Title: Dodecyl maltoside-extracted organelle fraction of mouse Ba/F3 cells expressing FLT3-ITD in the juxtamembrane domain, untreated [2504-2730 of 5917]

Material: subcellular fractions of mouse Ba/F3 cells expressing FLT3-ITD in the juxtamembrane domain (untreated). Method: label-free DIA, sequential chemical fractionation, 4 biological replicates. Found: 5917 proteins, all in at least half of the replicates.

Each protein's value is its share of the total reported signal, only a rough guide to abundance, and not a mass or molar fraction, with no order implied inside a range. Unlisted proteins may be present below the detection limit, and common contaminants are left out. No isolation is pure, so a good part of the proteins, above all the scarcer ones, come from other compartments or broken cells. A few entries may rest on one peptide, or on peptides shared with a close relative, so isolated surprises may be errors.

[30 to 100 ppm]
Acyl-CoA dehydrogenase family member 10 (Acad10); BLOC-1-related complex subunit 5 (Borcs5): usual location: lysosome; Cleavage and polyadenylation specificity factor subunit 3 (Cpsf3): usual location: nucleus; Dedicator of cytokinesis protein 10 (Dock10): usual location: nucleus and cytoplasm; FK506-binding protein 15 (Fkbp15): usual location: cytoplasm and cell projection; Peptidyl-prolyl cis-trans isomerase FKBP5 (Fkbp5): usual location: cytoplasm and nucleus; Ras GTPase-activating-like protein IQGAP1 (Iqgap1): usual location: cell membrane and nucleus; Kinesin-1 heavy chain (Kif5b): usual location: cytoplasm and cytoskeleton; Peroxisomal membrane protein PEX16 (Pex16): usual location: peroxisome; Perilipin-3 (Plin3): usual location: lipid droplet and endosome membrane; Protein O-linked-mannose beta-1,2-N-acetylglucosaminyltransferase 1 (Pomgnt1): usual location: Golgi; Polyglutamine-binding protein 1 (Pqbp1): usual location: nucleus and cytoplasmic granule; Sterol regulatory element-binding protein cleavage-activating protein (Scap): usual location: endoplasmic reticulum and Golgi; Small glutamine-rich tetratricopeptide repeat-containing protein alpha (Sgta): usual location: cytoplasm and nucleus; Sodium-coupled neutral amino acid symporter 1 (Slc38a1): usual location: cell membrane; Signal recognition particle subunit SRP54 (Srp54): usual location: nucleus and cytoplasm; RNA polymerase II subunit A C-terminal domain phosphatase SSU72 (Ssu72): usual location: nucleus and cytoplasm; Transmembrane anterior posterior transformation protein 1 (Tapt1): usual location: cytoplasm and cytoskeleton; DGAT1/2-independent enzyme synthesizing storage lipids (Tmem68): usual location: endoplasmic reticulum; Tumor protein p63-regulated gene 1-like protein (Tprg1l): usual location: cytoplasmic vesicle and secretory vesicle.

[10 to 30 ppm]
Lysosomal cobalamin transporter ABCD4 (Abcd4): usual location: endoplasmic reticulum and lysosome; BRCA1-A complex subunit Abraxas 1 (Abraxas1): usual location: nucleus; Long-chain-fatty-acid--CoA ligase 6 (Acsl6): usual location: mitochondrion and peroxisome; Alpha-adducin (Add1): usual location: cytoplasm and cytoskeleton; AFG1-like ATPase (Afg1l): usual location: mitochondrion; Protein argonaute-2 (Ago2): usual location: cytoplasm and p-body; AH receptor-interacting protein (Aip): usual location: cytoplasm; Aldo-keto reductase family 1 member A1 (Akr1a1): usual location: cytoplasm and cytosol; ADP-ribosylation factor 5 (Arf5): usual location: Golgi and cytoplasm; ADP-ribosylation factor GTPase-activating protein 1 (Arfgap1): usual location: cytoplasm and Golgi; Actin-related protein 2/3 complex subunit 5-like protein (Arpc5l): usual location: cytoplasm and cytoskeleton; Ankyrin repeat and SOCS box protein 6 (Asb6): usual location: cytoplasm; Sodium/potassium-transporting ATPase subunit alpha-4 (Atp1a4): usual location: cell membrane; Plasma membrane calcium-transporting ATPase 4 (Atp2b4): usual location: membrane and cell projection; Ataxin-10 (Atxn10): usual location: cytoplasm and perinuclear region; Aurora kinase B (Aurkb): usual location: nucleus and chromosome; Bystin (Bysl): usual location: cytoplasm and nucleus; Voltage-dependent R-type calcium channel subunit alpha-1E (Cacna1e): usual location: membrane; Caspase recruitment domain-containing protein 19 (Card19): usual location: endoplasmic reticulum and mitochondrion; Probable cysteine--tRNA ligase, mitochondrial (Cars2): usual location: mitochondrion; Coiled-coil domain-containing protein 124 (Ccdc124): usual location: cytoplasm and cytoskeleton; Coiled-coil domain-containing protein 127 (Ccdc127); Sialomucin core protein 24 (Cd164): usual location: lysosome and endosome membrane; Cell surface hyaluronidase (Cemip2): usual location: cell membrane.
Charged multivesicular body protein 2a (Chmp2a): usual location: late endosome membrane and cytoplasm; Charged multivesicular body protein 5 (Chmp5): usual location: cytoplasm and cytosol; Chloride intracellular channel protein 4 (Clic4): usual location: cytoplasm and cytoskeleton; Nuclear envelope phosphatase-regulatory subunit 1 (Cnep1r1): usual location: nucleus and cytoplasm; Calponin-2 (Cnn2); Metal transporter CNNM2 (Cnnm2): usual location: cell membrane; Metal transporter CNNM4 (Cnnm4): usual location: cell membrane; 2',3'-cyclic-nucleotide 3'-phosphodiesterase (Cnp): usual location: membrane and melanosome; COMM domain-containing protein 2 (Commd2): usual location: cytoplasm; COP9 signalosome complex subunit 4 (Cops4): usual location: cytoplasm and nucleus; Cytochrome c oxidase assembly protein COX16 homolog, mitochondrial (Cox16): usual location: mitochondrion; Cytochrome c oxidase assembly protein COX18, mitochondrial (Cox18): usual location: mitochondrion; Exportin-2 (Cse1l): usual location: cytoplasm and nucleus; Cysteine and glycine-rich protein 1 (Csrp1): usual location: nucleus; Uncharacterized protein C6orf47 homolog (D17h6s53e); Probable ATP-dependent RNA helicase DDX47 (Ddx47): usual location: nucleus and nucleolus; DnaJ homolog subfamily C member 16 (Dnajc16): usual location: endoplasmic reticulum; DnaJ homolog subfamily C member 8 (Dnajc8): usual location: nucleus; Deoxynucleotidyltransferase terminal-interacting protein 2 (Dnttip2): usual location: nucleus and nucleolus; Docking protein 2 (Dok2); Zinc finger protein ubi-d4 (Dpf2): usual location: nucleus and cytoplasm; Dipeptidyl peptidase 3 (Dpp3): usual location: cytoplasm and cytosol; Protein dpy-30 homolog (Dpy30): usual location: nucleus and Golgi; Dihydropyrimidinase-related protein 2 (Dpysl2): usual location: cytoplasm and cytosol.
D-aminoacyl-tRNA deacylase 1 (Dtd1): usual location: nucleus and cytoplasm; Cytoplasmic dynein 1 light intermediate chain 1 (Dync1li1): usual location: cytoplasm and chromosome; Eukaryotic initiation factor 4A-II (Eif4a2); Beta-enolase (Eno3): usual location: cytoplasm; Epidermal growth factor receptor substrate 15 (Eps15): usual location: cytoplasm and cell membrane; Epidermal growth factor receptor substrate 15-like 1 (Eps15l1): usual location: cell membrane and nucleus; Eukaryotic peptide chain release factor subunit 1 (Etf1): usual location: cytoplasm; Exonuclease 3'-5' domain-containing protein 2 (Exd2): usual location: mitochondrion and nucleus; Coagulation factor X (F10): usual location: secreted; Protein FAM107B (Fam107b); Protein FAM114A2 (Fam114a2); Protein FAM98B (Fam98b): usual location: nucleus and cytoplasm; Bis(5'-adenosyl)-triphosphatase (Fhit): usual location: cytoplasm and nucleus; Formin-binding protein 1 (Fnbp1): usual location: cytoplasm and cytoskeleton; FERM domain-containing protein 8 (Frmd8): usual location: cytoplasm and cytosol; RNA-binding protein FXR1 (Fxr1): usual location: cytoplasm and cytoplasmic ribonucleoprotein granule; Glutamate--cysteine ligase regulatory subunit (Gclm); Golgi to ER traffic protein 4 homolog (Get4): usual location: cytoplasm and cytosol; D-glucuronyl C5-epimerase (Glce): usual location: Golgi; Predicted gene, 49416 (Gm49416); Gm6133; Golgin subfamily A member 4 (Golga4): usual location: cytoplasm and Golgi; Gpr89a; Eukaryotic peptide chain release factor GTP-binding subunit ERF3A (Gspt1).
General transcription factor II-I (Gtf2i): usual location: cytoplasm and nucleus; Haloacid dehalogenase-like hydrolase domain-containing protein 2 (Hdhd2); Lymphocyte-specific helicase (Hells): usual location: nucleus; 2-hydroxyacyl-CoA lyase 2 (Ilvbl): usual location: endoplasmic reticulum; Inositol polyphosphate 5-phosphatase K (Inpp5k): usual location: endoplasmic reticulum and cytoplasm; Insulin receptor (Insr): usual location: cell membrane and recycling endosome membrane; Interferon-stimulated 20 kDa exonuclease-like 2 (Isg20l2): usual location: nucleus and nucleolus; Protein ITPRID2 (Itprid2): usual location: cytoplasm; Lysine-specific histone demethylase 1A (Kdm1a): usual location: nucleus and chromosome; Kelch-like protein 18 (Klhl18); Neural cell adhesion molecule L1 (L1cam): usual location: cell membrane and cell projection; Lars; Lipid droplet-associated hydrolase (Ldah): usual location: lipid droplet and endoplasmic reticulum; DNA ligase 3 (Lig3): usual location: nucleus; Lipase maturation factor 2 (Lmf2): usual location: endoplasmic reticulum; Serine/threonine-protein kinase LMTK2 (Lmtk2): usual location: membrane; Mitotic spindle assembly checkpoint protein MAD2A (Mad2l1): usual location: nucleus and chromosome; Dual specificity mitogen-activated protein kinase kinase 1 (Map2k1): usual location: cytoplasm and cytoskeleton; Mar-06; Meiosis regulator and mRNA stability factor 1 (Marf1): usual location: peroxisome; Mars; Methionine aminopeptidase 2 (Metap2): usual location: cytoplasm; Motile sperm domain-containing protein 2 (Mospd2): usual location: endoplasmic reticulum; Mitochondrial inner membrane protein Mpv17 (Mpv17): usual location: mitochondrion.
Large ribosomal subunit protein mL51 (Mrpl51): usual location: mitochondrion; Nicotinamide phosphoribosyltransferase (Nampt): usual location: nucleus and cytoplasm; Nuclear receptor coactivator 5 (Ncoa5): usual location: nucleus; NEDD4 family-interacting protein 1 (Ndfip1): usual location: endosome membrane and Golgi; Protein NDRG3 (Ndrg3); Ribosome quality control complex subunit NEMF (Nemf): usual location: cytoplasm and cytosol; Nuclear envelope integral membrane protein 1 (Nemp1): usual location: nucleus; Notchless protein homolog 1 (Nle1): usual location: nucleus and nucleolus; Cancer-related nucleoside-triphosphatase homolog (Ntpcr); NudC domain-containing protein 2 (Nudcd2): usual location: chromosome and centromere; Nuclear pore complex protein Nup214 (Nup214): usual location: nucleus and nuclear pore complex; Nuclear pore complex protein Nup98-Nup96 (Nup98): usual location: nucleus and nuclear pore complex; Ubiquitin thioesterase OTUB1 (Otub1): usual location: cytoplasm; Peptidyl-glycine alpha-amidating monooxygenase (Pam): usual location: cytoplasmic vesicle and secretory vesicle membrane; Gamma-parvin (Parvg): usual location: cell junction and focal adhesion; Programmed cell death protein 1 (Pdcd1): usual location: cell membrane; Sister chromatid cohesion protein PDS5 homolog A (Pds5a): usual location: nucleus; Proline-, glutamic acid- and leucine-rich protein 1 (Pelp1): usual location: nucleus and nucleolus; Pescadillo homolog (Pes1): usual location: nucleus and nucleolus; Peroxisomal ATPase PEX1 (Pex1): usual location: cytoplasm and cytosol; Peroxisomal biogenesis factor 19 (Pex19): usual location: cytoplasm and peroxisome; Peroxisome assembly protein 26 (Pex26): usual location: peroxisome; Peroxisomal targeting signal 1 receptor (Pex5): usual location: cytoplasm and cytosol; GPI alpha-1,4-mannosyltransferase I, stabilizing subunit (Pigx): usual location: endoplasmic reticulum.
Peptidyl-prolyl cis-trans isomerase NIMA-interacting 1 (Pin1): usual location: nucleus and cytoplasm; Pleckstrin (Plek); Pinin (Pnn): usual location: nucleus and cell junction; Pyridoxine-5'-phosphate oxidase (Pnpo); Polymerase delta-interacting protein 3 (Poldip3): usual location: nucleus and cytoplasm; Amidophosphoribosyltransferase (Ppat); Peptidyl-prolyl cis-trans isomerase E (Ppie): usual location: nucleus; Serine/threonine-protein phosphatase 2A 65 kDa regulatory subunit A beta isoform (Ppp2r1b); cAMP-dependent protein kinase catalytic subunit beta (Prkacb): usual location: cytoplasm and cell membrane; Pre-mRNA-processing factor 6 (Prpf6): usual location: nucleus and nucleoplasm; PC4 and SFRS1-interacting protein (Psip1): usual location: nucleus; Proteasome subunit beta type-8 (Psmb8): usual location: cytoplasm and nucleus; Pentatricopeptide repeat-containing protein 1, mitochondrial (Ptcd1): usual location: mitochondrion; Sulfhydryl oxidase 1 (Qsox1): usual location: Golgi and secreted; Rab3 GTPase-activating protein catalytic subunit (Rab3gap1): usual location: cytoplasm and endoplasmic reticulum; mRNA export factor (Rae1): usual location: cytoplasm and nucleus; Rars; RAS protein activator like-3 (Rasal3): usual location: cytoplasm and cell cortex; Ribonucleoprotein PTB-binding 1 (Raver1): usual location: nucleus and cytoplasm; Rbm10; RNA-binding protein 15 (Rbm15): usual location: nucleus and nucleoplasm; Splicing factor 45 (Rbm17): usual location: nucleus; Recombining binding protein suppressor of hairless (Rbpj): usual location: nucleus and cytoplasm; Receptor expression-enhancing protein 4 (Reep4): usual location: endoplasmic reticulum.
Replication factor C subunit 4 (Rfc4): usual location: nucleus; RAD50-interacting protein 1 (Rint1): usual location: cytoplasm and endoplasmic reticulum; Required for meiotic nuclear division protein 1 homolog (Rmnd1): usual location: mitochondrion; Ribonuclease inhibitor (Rnh1): usual location: cytoplasm and nucleus; Ribose-5-phosphate isomerase (Rpia); Ribonucleoside-diphosphate reductase subunit M2 (Rrm2): usual location: cytoplasm and nucleus; Ribosomal RNA processing protein 1 homolog B (Rrp1b): usual location: nucleus and nucleolus; Scaffold attachment factor B2 (Safb2): usual location: cytoplasm and nucleus; Small COPII coat GTPase SAR1B (Sar1b): usual location: endoplasmic reticulum and Golgi; Lathosterol oxidase (Sc5d): usual location: endoplasmic reticulum; Methanethiol oxidase (Selenbp1): usual location: nucleus and cytoplasm; Splicing factor 3B subunit 5 (Sf3b5): usual location: nucleus; Sialate O-acetylesterase (Siae): usual location: lysosome and cytoplasm; Nucleotide exchange factor SIL1 (Sil1): usual location: endoplasmic reticulum; Signal-induced proliferation-associated 1-like protein 1 (Sipa1l1): usual location: cytoplasm and cytoskeleton; Solute carrier family 25 member 45 (Slc25a45): usual location: mitochondrion; Proton-coupled zinc antiporter SLC30A5 (Slc30a5): usual location: Golgi and cytoplasmic vesicle; Large neutral amino acids transporter small subunit 3 (Slc43a1): usual location: cell membrane and apical cell membrane; Y+L amino acid transporter 2 (Slc7a6): usual location: cell membrane; STE20-like serine/threonine-protein kinase (Slk): usual location: cytoplasm; Structural maintenance of chromosomes protein 1A (Smc1a): usual location: nucleus and chromosome; Structural maintenance of chromosomes protein 2 (Smc2): usual location: nucleus and cytoplasm; Survival of motor neuron-related-splicing factor 30 (Smndc1): usual location: nucleus and cajal body; snRNA-activating protein complex subunit 4 (Snapc4): usual location: nucleus.
Protein SON (Son): usual location: nucleus; Sphingosine-1-phosphate transporter SPNS2 (Spns2): usual location: cell membrane and endosome membrane; Spectrin beta chain, non-erythrocytic 1 (Sptbn1): usual location: cytoplasm and cytoskeleton; Alpha-N-acetyl-neuraminyl-2,3-beta-galactosyl-1,3-N-acetyl-galactosaminide alpha-2,6-sialyltransferase (St6galnac4): usual location: Golgi; STARD3 N-terminal-like protein (Stard3nl): usual location: late endosome membrane; Signal transducer and activator of transcription 3 (Stat3): usual location: cytoplasm and nucleus; Stefin-1 (Stfa1): usual location: cytoplasm; Stomatin (Stom): usual location: cell membrane and cytoplasm; Nesprin-3 (Syne3): usual location: nucleus and rough endoplasmic reticulum; Transforming acidic coiled-coil-containing protein 1 (Tacc1): usual location: cytoplasm and nucleus; THUMP domain-containing protein 1 (Thumpd1); Transmembrane protein 143 (Tmem143): usual location: membrane; Transmembrane protein 164 (Tmem164): usual location: membrane; Protein kish-B (Tmem167b): usual location: Golgi; Endosomal/lysosomal proton channel TMEM175 (Tmem175): usual location: endosome membrane and lysosome; Toll-interacting protein (Tollip): usual location: cytoplasm and endosome; Target of Myb1 membrane trafficking protein (Tom1): usual location: cytoplasm and endosome membrane; Tripeptidyl-peptidase 2 (Tpp2): usual location: cytoplasm and nucleus; Tripartite motif-containing protein 59 (Trim59): usual location: endoplasmic reticulum; Pseudouridylate synthase TRUB2, mitochondrial (Trub2): usual location: mitochondrion; Translin (Tsn): usual location: cytoplasm and nucleus; Translin-associated protein X (Tsnax): usual location: cytoplasm and perinuclear region; Tetraspanin-14 (Tspan14): usual location: cell membrane; Dolichyl-diphosphooligosaccharide--protein glycosyltransferase subunit TUSC3 (Tusc3): usual location: endoplasmic reticulum.
Ubiquitin-associated protein 2 (Ubap2): usual location: nucleus and chromosome; UBX domain-containing protein 1 (Ubxn1): usual location: cytoplasm; UBX domain-containing protein 8 (Ubxn8): usual location: endoplasmic reticulum; Vasodilator-stimulated phosphoprotein (Vasp): usual location: cytoplasm and cytoskeleton; Vezatin (Vezt): usual location: cell membrane and cell projection; Vacuolar protein sorting-associated protein 11 homolog (Vps11): usual location: late endosome membrane and lysosome; Wars; Exportin-4 (Xpo4): usual location: cytoplasm and nucleus; Protein YIPF6 (Yipf6): usual location: Golgi; Synaptobrevin homolog YKT6 (Ykt6): usual location: cytoplasm and cytosol; YLP motif-containing protein 1 (Ylpm1): usual location: nucleus; Zinc finger and BTB domain-containing protein 4 (Zbtb4): usual location: nucleus and chromosome; Palmitoyltransferase ZDHHC3 (Zdhhc3): usual location: Golgi; Palmitoyltransferase ZDHHC5 (Zdhhc5): usual location: cell membrane; Zinc finger protein 706 (Znf706): usual location: cytoplasm and nucleus.